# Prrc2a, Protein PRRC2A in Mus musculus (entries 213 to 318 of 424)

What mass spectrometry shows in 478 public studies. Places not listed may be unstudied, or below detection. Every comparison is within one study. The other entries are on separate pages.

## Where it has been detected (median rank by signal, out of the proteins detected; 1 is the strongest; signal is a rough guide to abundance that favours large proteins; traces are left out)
* soleus muscle: no. 3300 of 4900 (2 studies, 3100 to 3400)
* visceral adipose tissue: no. 3700 of 6400 (2 studies, 2800 to 4700)
* brown adipose tissue: no. 3700 of 6000 (3 studies, 1900 to 4200)
* blood myeloid cells: no. 3700 of 6000 (1 study)
* adipose tissue: no. 4000 of 6500 (1 study)
* thoracic aorta: no. 4400 of 7900 (1 study)
* macrophages: no. 3700 of 5500 (2 studies, 3600 to 3800)
* subcutaneous adipose tissue: no. 4800 of 8700 (1 study)
* cultured microglia: no. 4300 of 7000 (1 study)
* hematopoietic progenitor cells: no. 4300 of 6600 (1 study)

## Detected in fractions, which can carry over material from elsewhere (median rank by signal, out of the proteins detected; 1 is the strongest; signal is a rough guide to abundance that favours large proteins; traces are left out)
* testis, 80S ribosomes: no. 68 of 1400 (1 study)
* iKras PDAC cells, RNA-bound proteins (OOPS interface): no. 170 of 2200 (1 study)
* T-cell blasts, T-cell immunological synaptosomes: no. 630 of 3300 (1 study)
* T-cell blasts, exosomes: no. 690 of 3500 (1 study)
* iKras PDAC cells, OOPS organic phase: no. 600 of 2600 (1 study)
* neocortex, polysomes: no. 530 of 2000 (1 study)
* pluripotent stem cells, chromatin: no. 930 of 5600 (1 study)
* J774 macrophages, light membranes: no. 710 of 3100 (1 study)
* GT1-7 cells, mitochondria: no. 750 of 3400 (1 study)
* frontal cortex, synaptosomes: no. 710 of 3000 (1 study)
* neocortex, 80S ribosomes: no. 650 of 2200 (1 study)
* embryonic stem cells, mitotic chromosomes: no. 790 of 3100 (1 study)
* cerebral cortex, synaptoneurosomes: no. 1300 of 8600 (1 study)
* RAW264.7 cells, phagosomes: no. 770 of 2800 (1 study)
* GT1-7 cells, light organelle pellet: no. 910 of 3500 (1 study)
* dermal microvascular endothelial cells, extracellular vesicles: no. 960 of 3300 (1 study)
* primary myoblasts, cytoplasm: no. 1100 of 3800 (1 study)
* retina, membranes: no. 1200 of 4200 (1 study)
* pancreas, soluble fraction: no. 1200 of 4000 (1 study)
* MH-S cells, extracellular vesicles: no. 1300 of 4300 (1 study)
* bone marrow, cytoplasm: no. 2000 of 7300 (1 study)
* embryonic stem cells, nucleus: no. 1900 of 6700 (1 study)
* embryonic stem cells, chromatin: no. 2200 of 7900 (1 study)

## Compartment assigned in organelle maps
* cytosol: RAW264.7 cells

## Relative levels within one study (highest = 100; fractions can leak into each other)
* glomerular endothelial cells 100, mesangial cells 25, podocytes 14
* blastocyst 100, late 1-cell embryo 56, MII oocytes 55, morula 54, down to late 2-cell embryo 26
* liver 100, small intestine 96, brain 82, kidney 80, down to spleen 45
* paw skin 100, dorsal root ganglion 85, sciatic nerve 57, dorsal spinal cord 47
* fractions of neural stem cells: cytosol 100, whole 70, nucleus 34

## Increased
* LPS + IL-4 stimulation vs naive, in primary B cells from mouse lymph nodes, activated in culture: 2.2-fold (n=3)
* activated vs naive, in primary B cells from mouse lymph nodes: 2.3-fold (n=3)
* LPS and IL-4 (24 h) vs naive, in CD19+ B cells sorted from lymph nodes of adult C57BL/6 mice: 1.9-fold (n=3)
* anti-CD40 (40 h) vs naive, in B cells purified from lymph nodes of adult C57BL/6 mice: 1.7-fold (n=3)
* anti-CD40 + IL-4 (40 h) vs naive, in B cells purified from lymph nodes of adult C57BL/6 mice: 1.9-fold (n=3)
* anti-IgM (40 h) vs naive, in B cells purified from lymph nodes of adult C57BL/6 mice: 1.7-fold (n=3)
* anti-IgM + anti-CD40 (40 h) vs naive, in B cells purified from lymph nodes of adult C57BL/6 mice: 1.7-fold (n=3); this study has 2 more such comparisons
* CD3/CD28 stimulation for 48 h vs not stimulated, Foxk1 knockout, in CD8+ T cells from wild-type mice: 1.5-fold (n=4)
* 48 h of epiblast-like cell induction vs untreated, in mouse embryonic stem cells (E14TG2a) differentiated towards epiblast-like cells: 1.6-fold (n=4)
* serum/LIF steady state vs 2iL ground state, in mouse E14Tg2a embryonic stem cells: 1.8-fold (n=3)
* 2iL to serum/LIF for 1 day vs 2iL, in mouse E14Tg2a embryonic stem cells: 1.6-fold (n=3)
* 2iL to serum/LIF for 3 days vs 2iL, in mouse E14Tg2a embryonic stem cells: 1.7-fold (n=3)
* 2iL to serum/LIF for 7 days vs 2iL, in mouse E14Tg2a embryonic stem cells: 1.6-fold (n=3)
* LPS (24 h) vs untreated, in wild type cells, in immortalized adult-derived mouse microglial (IMG) cells: 1.9-fold (n=3)
* Pam3CSK4 priming then transfected lipid IVa vs untreated, in immortalized bone-marrow-derived macrophages from mice: 2.5-fold (n=3)
* LPS (6 h) vs untreated, in MARCKS knockout cells, in immortalized mouse macrophages with CRISPR MARCKS knockout: 1.9-fold (n=3)
* LPS (24 h) vs untreated, in MARCKS knockout cells, in immortalized mouse macrophages with CRISPR MARCKS knockout: 1.8-fold (n=3)
* wild-type Citrobacter rodentium infection vs uninfected, in intestinal epithelial cells isolated from the colon of mice: 2.1-fold (n=2)
* hepatocyte Tsc1 knockout with RagA GTP vs wild type, in livers of adult female mice after 24 h fasting: 1.4-fold (n=4)
* IgE and IL-4 vs untreated, in cultured primary mouse mast cells: 1.5-fold (n=4)
* 24 h activation with anti-CD3/CD28 vs resting, young mice, in naive CD4+ T cells purified from spleens of mice: 1.8-fold (n=3)
* Maea conditional knockout (Vav1-Cre) vs wild type, in sorted blood reticulocytes of mice: 1.4-fold (n=2)

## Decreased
* trametinib plus nintedanib (3 days) vs untreated, in secreted proteins in concentrated culture supernatant of mouse 9091 pancreatic cancer cells: 1.9-fold (n=3)
* NMDA-induced chemical LTD vs untreated, in primary cortical neurons cultured from E16.5 C57BL/6 mouse embryos: 1.4-fold (n=4)
* CYLD-deficient vs wild-type, day 3 of reprogramming, in mouse embryonic fibroblasts and early iPSC colonies during reprogramming with Yamanaka factors: 1.6-fold (n=3)
* CYLD-deficient vs wild-type, day 4 of reprogramming, in mouse embryonic fibroblasts and early iPSC colonies during reprogramming with Yamanaka factors: 1.7-fold (n=3)
* day 3 vs day 0 of reprogramming, wild-type, in mouse embryonic fibroblasts and early iPSC colonies during reprogramming with Yamanaka factors: 2-fold (n=3)
* day 3 vs day 0 of reprogramming, CYLD-deficient, in mouse embryonic fibroblasts and early iPSC colonies during reprogramming with Yamanaka factors: 2.2-fold (n=3)
* 4 weeks vs 1 week of age, in kidney of C57BL/6J mice: 1.9-fold (n=10)
* late 2-cell embryo vs late 1-cell embryo, in mouse oocytes and preimplantation embryos: 2.2-fold (n=3)
* postnatal day 1 vs embryonic day 15.5, wild type, in whole lenses of postnatal day 1 C57BL/6J mice vs whole lenses of embryonic day 15.5 C57BL/6J mice: 1.3-fold (n=3)
* beta-cell Vps41 knockout vs floxed control, in pancreatic islets of female mice: 2-fold (n=3)
* 24 h 2D culture of primary hepatocytes vs whole liver, in primary hepatocytes isolated from liver of adult male C57BL/6NTac mice and 2D-cultured vs liver of adult male C57BL/6NTac mice: 2.7-fold (n=8)
* Mov10l1 conditional knockout vs littermate control, in testes of adult mice: 1.5-fold (n=5)

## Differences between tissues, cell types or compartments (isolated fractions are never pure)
* dorsal spinal cord vs dorsal root ganglia, in Mus musculus: 1.8-fold lower (n=6)
* kidney vs brain, in Mus musculus: 1.4-fold lower (n=2)
* liver vs brain, in Mus musculus: 1.3-fold lower (n=2)
* lung vs kidney, in Mus musculus: quantified only in lung (n=3)
* mesangial cells vs endothelial cells, in Mus musculus: 4-fold lower (n=5)
* nucleus vs whole cell input, in mouse neural stem cells: 2-fold lower (n=4)
* nucleus vs cytosol, in mouse neural stem cells: 3-fold lower (n=4)
* podocytes vs endothelial cells, in Mus musculus: 7-fold lower (n=5)
* TIS vs parental cell lysate, in Mus musculus T-cell blasts: 12-fold higher (n=3)
* exosomes vs parental cell lysate, in Mus musculus T-cell blasts: 11-fold higher (n=3)
* thymus vs spleen, in Mus musculus: 1.6-fold higher (n=3)

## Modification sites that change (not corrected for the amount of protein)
* S1002 phosphorylation (Q7TSC1): insulin (100 nM, 10 min) vs no insulin, in dexamethasone-treated cells, in mouse 3T3-L1 adipocytes differentiated in culture: 2-fold higher (n=4)
* S1002 phosphorylation (Q7TSC1): Ybx1 shRNA knockdown vs non-targeting shRNA, in mouse Ba/F3 pro-B cells expressing JAK2 V617F: 2.1-fold higher (n=4)
* S1002 phosphorylation (Q7TSC1): etoposide (0.5 µM, 4 h) vs untreated, in mouse embryonic stem cells grown in SILAC medium: 1.5-fold lower (n=2)
* S1002 phosphorylation (Q7TSC1): high KCl (56 mM, 5 min) vs low KCl (5.6 mM, 5 min), in cultured hippocampal neurons from mouse embryos (DIV21): 1.6-fold lower (n=4)
* S1002 phosphorylation (Q7TSC1): 450 mOsm/l medium vs 350 mOsm/l control, both at 37 °C, in quiescent primary lung fibroblasts from mice, grown to confluence in culture: 1.5-fold lower (n=2)
* S1002 phosphorylation (Q7TSC1): Fgfr2 lacking exon 18 vs full-length Fgfr2, in mouse NMuMG mammary epithelial cells stably expressing the indicated construct: 1.5-fold higher (n=4)
* S1012 phosphorylation (Q7TSC1): high KCl (56 mM, 5 min) vs low KCl (5.6 mM, 5 min), in cultured hippocampal neurons from mouse embryos (DIV21): 1.4-fold lower (n=4)
* S1083 phosphorylation (Q7TSC1): insulin (100 nM, 10 min) vs no insulin, in control cells, in mouse 3T3-L1 adipocytes differentiated in culture: 3-fold higher (n=6)
* S1083 phosphorylation (Q7TSC1): insulin (100 nM, 10 min) vs no insulin, in dexamethasone-treated cells, in mouse 3T3-L1 adipocytes differentiated in culture: 2.3-fold higher (n=4)
* S1083 phosphorylation (Q7TSC1): Fgfr2 lacking exon 18 overexpression vs GFP, in mouse NMuMG mammary epithelial cells stably expressing the indicated construct: 1.8-fold higher (n=4)
* S1083 phosphorylation (Q7TSC1): Fgfr2 lacking exon 18 vs full-length Fgfr2, in mouse NMuMG mammary epithelial cells stably expressing the indicated construct: 1.5-fold higher (n=4)
* S1087 phosphorylation (Q7TSC1): TrkC D240A;D242A knock-in vs wild type, in cortex of 4-6 week-old mice: 1.4-fold lower (n=4)
* S1087 phosphorylation (Q7TSC1): HBSS starvation (1 h) vs fed DMEM, in ULK1-re-expressing cells, in ULK1/ULK2 double knockout mouse embryonic fibroblasts: 1.5-fold higher (n=5)
* S1087 phosphorylation (Q7TSC1): high KCl (56 mM, 5 min) vs low KCl (5.6 mM, 5 min), in cultured hippocampal neurons from mouse embryos (DIV21): 2.5-fold higher (n=4)
* S1090 phosphorylation (Q7TSC1): HBSS starvation (1 h) vs fed DMEM, in ULK1-re-expressing cells, in ULK1/ULK2 double knockout mouse embryonic fibroblasts: 1.7-fold higher (n=5)
* S1090 phosphorylation (Q7TSC1): 9 µM SP600125 (24 h) vs vehicle, in immortalised PER2::LUC mouse embryonic fibroblasts: 2.2-fold lower (n=4)
* S1090 phosphorylation (UID101766): 0.1 Gy X-rays vs unirradiated, 24 h after irradiation, in mouse IB10 embryonic stem cells: 2.1-fold lower (n=6)
* S1104 phosphorylation (Q7TSC1): EPO vs untreated, wild-type JAK2, in mouse Ba/F3 pro-B cells expressing JAK2: 4.6-fold higher (n=4)
* S1104 phosphorylation (Q7TSC1): ruxolitinib and EPO vs EPO alone, wild-type JAK2, in mouse Ba/F3 pro-B cells expressing JAK2: 2.9-fold lower (n=4)
* S1104 phosphorylation (Q7TSC1): MEK inhibitor vs DMSO, in mouse Ba/F3 pro-B cells expressing JAK2 V617F: quantified only in MEK inhibitor (n=4)
* S1104 phosphorylation (Q7TSC1): Ybx1 shRNA knockdown vs non-targeting shRNA, in mouse Ba/F3 pro-B cells expressing JAK2 V617F: 7-fold lower (n=4)
* S1108 phosphorylation (Q7TSC1): insulin (100 nM, 10 min) vs no insulin, in antimycin A-treated cells, in mouse 3T3-L1 adipocytes differentiated in culture: 2.6-fold higher (n=4)